**Rattus norvegicus Xkr7 XK-related protein 7**

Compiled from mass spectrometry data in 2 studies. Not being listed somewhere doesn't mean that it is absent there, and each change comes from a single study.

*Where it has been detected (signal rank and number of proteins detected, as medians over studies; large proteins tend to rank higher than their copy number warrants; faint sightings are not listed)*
* cerebellum molecular layer: #2800 of 5100 (1 study)
* INS-1E cells: #5900 of 10000 (1 study)

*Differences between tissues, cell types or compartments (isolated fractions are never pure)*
* nucleus vs total lysate, in Rattus norvegicus INS-1E cells: 1.9x higher (n=3)